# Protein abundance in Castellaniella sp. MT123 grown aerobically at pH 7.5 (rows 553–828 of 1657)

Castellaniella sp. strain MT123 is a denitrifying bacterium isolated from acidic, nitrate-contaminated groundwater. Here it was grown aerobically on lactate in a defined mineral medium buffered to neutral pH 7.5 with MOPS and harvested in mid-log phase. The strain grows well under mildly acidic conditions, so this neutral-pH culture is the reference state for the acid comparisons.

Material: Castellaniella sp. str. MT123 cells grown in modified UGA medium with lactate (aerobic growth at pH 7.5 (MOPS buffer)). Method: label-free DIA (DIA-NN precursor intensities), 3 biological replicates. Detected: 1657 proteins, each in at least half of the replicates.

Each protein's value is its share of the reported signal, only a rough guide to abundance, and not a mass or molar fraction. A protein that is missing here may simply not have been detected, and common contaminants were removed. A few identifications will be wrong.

rank,gene,protein name,amount (ppm)
553,GFF2196,hypothetical protein,360
554,GFF1594,34 kDa membrane antigen,360
555,GFF377,Chaperone protein DnaJ,360
556,GFF571,Acetyl-coenzyme A carboxylase carboxyl transferase subunit beta,350
557,GFF959,hypothetical protein,350
558,GFF429,hypothetical protein,350
559,GFF2331,FMN-dependent NADPH-azoreductase,350
560,GFF2830,putative chromosome-partitioning protein ParB,350
561,GFF2205,Cell division coordinator CpoB,350
562,GFF2181,Phosphoribosylamine--glycine ligase,350
563,GFF875,hypothetical protein,350
564,GFF1037,NAD(P)H dehydrogenase (quinone),350
565,GFF1475,Triosephosphate isomerase,340
566,GFF376,putative zinc protease,340
567,GFF2435,Demethylmenaquinone methyltransferase,340
568,GFF929,Glutamine transport ATP-binding protein GlnQ,340
569,GFF1772,FeS cluster assembly protein SufB,340
570,GFF41,Methyl-accepting chemotaxis protein II,340
571,GFF920,Cytochrome bd-I ubiquinol oxidase subunit 1,340
572,GFF1142,RNA-binding protein YhbY,340
573,GFF1371,CTP synthase,340
574,GFF1903,3-deoxy-manno-octulosonate cytidylyltransferase,340
575,GFF814,UDP-N-acetylmuramate--L-alanine ligase,340
576,GFF1420,putative hydrolase YxeP,340
577,GFF59,hypothetical protein,340
578,GFF2172,Nicotinate phosphoribosyltransferase 2,340
579,GFF2162,Histidinol-phosphate aminotransferase,340
580,GFF89,putative cold shock protein A,330
581,GFF2355,Acetyltransferase Pat,330
582,GFF2409,"4,5-DOPA dioxygenase extradiol",330
583,GFF1749,hypothetical protein,330
584,GFF2167,4-hydroxy-3-methylbut-2-en-1-yl diphosphate synthase (flavodoxin),330
585,GFF1283,Small-conductance mechanosensitive channel,330
586,GFF2168,hypothetical protein,330
587,GFF893,Thiosulfate sulfurtransferase GlpE,330
588,GFF2761,Large-conductance mechanosensitive channel,330
589,GFF862,Thioredoxin-dependent 5'-adenylylsulfate reductase,330
590,GFF312,P-protein,330
591,GFF627,NADH-quinone oxidoreductase subunit L,330
592,GFF1286,Inositol-1-monophosphatase,330
593,GFF969,Octaprenyl diphosphate synthase,320
594,GFF256,Copper-containing nitrite reductase,320
595,GFF683,Putative universal stress protein,320
596,GFF2200,Biopolymer transport protein ExbB,320
597,GFF1750,Rhamnosyl O-methyltransferase,320
598,GFF2073,DNA-directed RNA polymerase subunit omega,320
599,GFF758,UDP-N-acetylglucosamine 4-epimerase,320
600,GFF2279,Methyl-accepting chemotaxis protein III,320
601,GFF309,3-phosphoshikimate 1-carboxyvinyltransferase,320
602,GFF2039,hypothetical protein,320
603,GFF2493,hypothetical protein,320
604,GFF1436,Glutathione S-transferase YfcF,310
605,GFF769,hypothetical protein,310
606,GFF1672,Bifunctional protein FolD protein,310
607,GFF1281,ABC transporter arginine-binding protein 1,310
608,GFF2396,putative lipoprotein YiaD,310
609,GFF1104,hypothetical protein,310
610,GFF945,hypothetical protein,310
611,GFF336,Thioredoxin reductase,310
612,GFF248,Adenylosuccinate lyase,310
613,GFF1624,hypothetical protein,310
614,GFF2952,Uroporphyrinogen decarboxylase,310
615,GFF650,Poly(A) polymerase I,310
616,GFF2077,"Glycerophosphodiester phosphodiesterase, cytoplasmic",310
617,GFF2769,Cyclic di-GMP phosphodiesterase PdeB,300
618,GFF2000,hypothetical protein,300
619,GFF587,High-affinity branched-chain amino acid transport ATP-binding protein LivF,300
620,GFF1517,N-carbamoylsarcosine amidase,300
621,GFF2545,"5,10-methylenetetrahydrofolate reductase",300
622,GFF2285,Ribulose-phosphate 3-epimerase,300
623,GFF2995,Putative thiosulfate sulfurtransferase SseB,300
624,GFF2494,Bifunctional protein GlmU,300
625,GFF2842,Shikimate dehydrogenase (NADP(+)),300
626,GFF2182,Oxygen-dependent coproporphyrinogen-III oxidase,290
627,GFF1593,hypothetical protein,290
628,GFF1149,Polyphosphate kinase,290
629,GFF2999,1-deoxy-D-xylulose-5-phosphate synthase,290
630,GFF1991,hypothetical protein,290
631,GFF822,Ribosomal RNA small subunit methyltransferase H,290
632,GFF552,Signal peptidase I,280
633,GFF2936,Glutamate synthase,280
634,GFF1839,Aliphatic sulfonates import ATP-binding protein SsuB,280
635,GFF630,NADH-quinone oxidoreductase subunit I,280
636,GFF236,hypothetical protein,280
637,GFF1719,hypothetical protein,280
638,GFF915,Adenine phosphoribosyltransferase,280
639,GFF1141,Transcription elongation factor GreA,280
640,GFF174,Serine hydroxymethyltransferase,280
641,GFF882,Transcriptional regulatory protein ZraR,280
642,GFF742,Phosphomannomutase/phosphoglucomutase,280
643,GFF1547,Succinate dehydrogenase cytochrome b556 subunit,280
644,GFF1818,Sulfate/thiosulfate import ATP-binding protein CysA,280
645,GFF634,NADH-quinone oxidoreductase subunit 2,280
646,GFF134,Bifunctional glutamine synthetase adenylyltransferase/adenylyl-removing enzyme,270
647,GFF2901,Protein translocase subunit SecY,270
648,GFF2767,Cytochrome c biogenesis protein CcsB,270
649,GFF2844,Shikimate dehydrogenase (NADP(+)),270
650,GFF1637,Acyl-CoA dehydrogenase,270
651,GFF555,Sigma-E factor regulatory protein RseB,270
652,GFF2684,Aldehyde dehydrogenase PuuC,260
653,GFF1870,Cyclohex-1-ene-1-carbonyl-CoA dehydrogenase,260
654,GFF789,hypothetical protein,260
655,GFF386,4-hydroxy-tetrahydrodipicolinate reductase,260
656,GFF467,Pectin degradation repressor protein KdgR,260
657,GFF2268,Flagellar brake protein YcgR,260
658,GFF553,Elongation factor 4,260
659,GFF947,hypothetical protein,260
660,GFF1859,ATP-dependent Clp protease proteolytic subunit,260
661,GFF2229,Spermidine/putrescine-binding periplasmic protein,260
662,GFF1777,HTH-type transcriptional regulator MlrA,260
663,GFF2707,Acyl-CoA dehydrogenase,250
664,GFF838,C4-dicarboxylate-binding periplasmic protein DctP,250
665,GFF1876,Ribosomal RNA small subunit methyltransferase B,250
666,GFF1372,2-dehydro-3-deoxyphosphooctonate aldolase,250
667,GFF741,putative FAD-linked oxidoreductase,250
668,GFF1971,Pyrroline-5-carboxylate reductase,250
669,GFF2389,,250
670,GFF860,L-threonine 3-dehydrogenase,250
671,GFF49,Flagellar hook protein FlgE,250
672,GFF2388,50S ribosomal protein L27,250
673,GFF2923,UDP-N-acetylglucosamine 1-carboxyvinyltransferase,250
674,GFF2625,hypothetical protein,250
675,GFF1889,Bifunctional protein PutA,250
676,GFF786,LPS-assembly protein LptD,240
677,GFF2658,Pyruvate kinase,240
678,GFF671,Iron-sulfur cluster carrier protein,240
679,GFF2858,3-dehydroquinate dehydratase,240
680,GFF1389,Glycine betaine/proline betaine-binding periplasmic protein,240
681,GFF773,Arsenical pump-driving ATPase,240
682,GFF1458,Phosphatidylserine decarboxylase proenzyme,240
683,GFF2423,"GDP-mannose 4,6-dehydratase",230
684,GFF1153,Phosphate import ATP-binding protein PstB,230
685,GFF1666,Dihydrofolate synthase/folylpolyglutamate synthase,230
686,GFF1966,High-affinity branched-chain amino acid transport ATP-binding protein LivF,230
687,GFF2551,ATP-dependent RNA helicase RhlE,230
688,GFF1766,Curved DNA-binding protein,230
689,GFF1649,UDP-3-O-acylglucosamine N-acyltransferase,230
690,GFF777,Carnitinyl-CoA dehydratase,230
691,GFF829,ABC transporter ATP-binding protein uup,230
692,GFF2866,4-hydroxyphenylpyruvate dioxygenase,230
693,GFF1526,putative ABC transporter ATP-binding protein YxlF,230
694,GFF1568,L-Lysine--8-amino-7-oxononanoate transaminase,230
695,GFF2059,Copper-transporting P-type ATPase,230
696,GFF484,Holliday junction ATP-dependent DNA helicase RuvB,230
697,GFF989,Alpha-ketoglutaric semialdehyde dehydrogenase,230
698,GFF2598,HTH-type transcriptional regulator BenM,230
699,GFF2499,UTP--glucose-1-phosphate uridylyltransferase,230
700,GFF2436,Spore protein YkvP,220
701,GFF2712,Cell division protein FtsN,220
702,GFF909,Ribosome hibernation promoting factor,220
703,GFF2134,hypothetical protein,220
704,GFF731,Putative amidase AmiD,220
705,GFF921,hypothetical protein,220
706,GFF1867,50S ribosomal protein L3 glutamine methyltransferase,220
707,GFF2633,hypothetical protein,220
708,GFF2126,4-carboxy-2-hydroxymuconate-6-semialdehyde dehydrogenase,220
709,GFF2527,hypothetical protein,220
710,GFF1697,Chorismate synthase,220
711,GFF1118,Aspartate aminotransferase,220
712,GFF15,30S ribosomal protein S16,210
713,GFF197,Transcriptional regulatory protein QseB,210
714,GFF949,Vitamin B12 transporter BtuB,210
715,GFF668,dCTP deaminase,210
716,GFF761,Glutarate-semialdehyde dehydrogenase DavD,210
717,GFF1703,Inosine-5'-monophosphate dehydrogenase,210
718,GFF1778,Integration host factor subunit alpha,210
719,GFF2913,Sec-independent protein translocase protein TatA,210
720,GFF1660,Methionine aminopeptidase,210
721,GFF2462,hypothetical protein,210
722,GFF381,Heat-inducible transcription repressor HrcA,210
723,GFF2776,UvrABC system protein A,210
724,GFF2060,hypothetical protein,210
725,GFF2682,Acetolactate synthase isozyme 3 large subunit,210
726,GFF1501,Sulfide-quinone reductase,210
727,GFF906,RNase adapter protein RapZ,210
728,GFF1722,Porphobilinogen deaminase,200
729,GFF43,Flagellar hook-associated protein 1,200
730,GFF345,Cytochrome c-554(548),200
731,GFF631,NADH-quinone oxidoreductase subunit H,200
732,GFF2136,Leu/Ile/Val-binding protein,200
733,GFF226,hypothetical protein,200
734,GFF2364,Ribosomal protein L11 methyltransferase,200
735,GFF2257,"6,7-dimethyl-8-ribityllumazine synthase",200
736,GFF1609,hypothetical protein,200
737,GFF563,Phosphate acyltransferase,200
738,GFF1630,putative metal-dependent hydrolase YcfH,200
739,GFF983,hypothetical protein,200
740,GFF2094,Murein tetrapeptide carboxypeptidase,200
741,GFF1990,Ribonuclease PH,200
742,GFF2902,Translation initiation factor IF-1,200
743,GFF2251,Orotidine 5'-phosphate decarboxylase,200
744,GFF2729,"Glutamate-1-semialdehyde 2,1-aminomutase",200
745,GFF1965,Glutathione S-transferase GST-4.5,200
746,GFF968,hypothetical protein,200
747,GFF2534,Glutamate/aspartate import solute-binding protein,200
748,GFF444,Dihydroorotate dehydrogenase (quinone),200
749,GFF1273,CRISPR-associated protein Csy1,200
750,GFF2957,Nitronate monooxygenase,200
751,GFF2078,Ribosomal RNA large subunit methyltransferase J,200
752,GFF2111,hypothetical protein,200
753,GFF2964,RNA polymerase-associated protein RapA,200
754,GFF3055,Chromosomal replication initiator protein DnaA,190
755,GFF2547,Soluble lytic murein transglycosylase,190
756,GFF2180,putative transcriptional regulatory protein,190
757,GFF1074,Putative peptidyl-prolyl cis-trans isomerase Cbf2,190
758,GFF396,"Leucine-, isoleucine-, valine-, threonine-, and alanine-binding protein",190
759,GFF817,UDP-N-acetylmuramoylalanine--D-glutamate ligase,190
760,GFF2354,Carboxylesterase 2,190
761,GFF2597,3-methyl-2-oxobutanoate hydroxymethyltransferase,190
762,GFF2392,D-amino acid dehydrogenase,190
763,GFF127,CDP-6-deoxy-L-threo-D-glycero-4-hexulose-3-dehydr ase reductase,190
764,GFF1580,Acetoacetyl-CoA reductase,190
765,GFF878,3-hydroxy-3-isohexenylglutaryl-CoA/hydroxy-methyl glutaryl-CoA lyase,190
766,GFF1578,Acetate kinase,190
767,GFF1324,N5-carboxyaminoimidazole ribonucleotide mutase,190
768,GFF2924,Acid stress protein IbaG,190
769,GFF1499,Efflux pump periplasmic linker BepF,190
770,GFF991,L-talarate/galactarate dehydratase,190
771,GFF1202,hypothetical protein,190
772,GFF1705,Homoserine kinase,190
773,GFF3009,hypothetical protein,190
774,GFF1341,Formyltetrahydrofolate deformylase,190
775,GFF2592,Cyclic di-GMP phosphodiesterase Gmr,180
776,GFF2184,Ribosomal silencing factor RsfS,180
777,GFF2774,3-dehydroquinate synthase,180
778,GFF3036,DNA polymerase III subunit alpha,180
779,GFF998,HTH-type transcriptional regulator LutR,180
780,GFF2432,hypothetical protein,180
781,GFF3035,hypothetical protein,180
782,GFF855,Cyclic di-GMP phosphodiesterase response regulator RpfG,180
783,GFF2319,hypothetical protein,180
784,GFF2647,L-fuconate dehydratase,180
785,GFF3076,HTH-type transcriptional repressor RspR,180
786,GFF2369,Exoribonuclease 2,180
787,GFF2703,Acetyl-/propionyl-coenzyme A carboxylase alpha chain,180
788,GFF2736,ATP-dependent RNA helicase RhlE,180
789,GFF1110,Uracil phosphoribosyltransferase,180
790,GFF479,DNA-binding protein Fis,180
791,GFF910,Lipopolysaccharide export system ATP-binding protein LptB,180
792,GFF218,Prophage integrase IntA,180
793,GFF238,Glyoxylate/hydroxypyruvate reductase A,180
794,GFF2338,Riboflavin synthase,180
795,GFF2593,hypothetical protein,180
796,GFF2859,Solute-binding protein,180
797,GFF2070,Exodeoxyribonuclease III,170
798,GFF1100,Magnesium and cobalt efflux protein CorC,170
799,GFF1636,Short-chain-enoyl-CoA hydratase,170
800,GFF1384,LPS-assembly lipoprotein LptE,170
801,GFF2207,hypothetical protein,170
802,GFF1413,Carboxymethylenebutenolidase,170
803,GFF78,Vitamin B12 transport ATP-binding protein BacA,170
804,GFF1053,hypothetical protein,170
805,GFF892,Glutaredoxin 3,170
806,GFF1647,Acyl-[acyl-carrier-protein]--UDP-N-acetylglucosam ine O-acyltransferase,170
807,GFF986,Uronate dehydrogenase,170
808,GFF2101,hypothetical protein,170
809,GFF499,Arginine-binding extracellular protein ArtP,170
810,GFF1343,Pyridoxine/pyridoxamine 5'-phosphate oxidase,170
811,GFF2931,putative phospholipid import ATP-binding protein MlaF,170
812,GFF804,putative acyl-CoA thioester hydrolase,170
813,GFF3044,Lipopolysaccharide core heptosyltransferase RfaQ,170
814,GFF140,Arsenate reductase,170
815,GFF1653,1-deoxy-D-xylulose 5-phosphate reductoisomerase,170
816,GFF2829,Sporulation initiation inhibitor protein Soj,170
817,GFF1489,"Leucine-, isoleucine-, valine-, threonine-, and alanine-binding protein",170
818,GFF2885,Long-chain-fatty-acid--CoA ligase,170
819,GFF16,Sulfurtransferase TusA,170
820,GFF2390,Glutamate 5-kinase,160
821,GFF42,Flagellar hook-associated protein 3,160
822,GFF1264,NADP-reducing hydrogenase subunit HndC,160
823,GFF1917,DNA-binding protein Bv3F,160
824,GFF1405,Riboflavin biosynthesis protein,160
825,GFF133,hypothetical protein,160
826,GFF1127,DNA polymerase III subunit tau,160
827,GFF2262,hypothetical protein,160
828,GFF264,Cbb3-type cytochrome c oxidase subunit CcoN1,160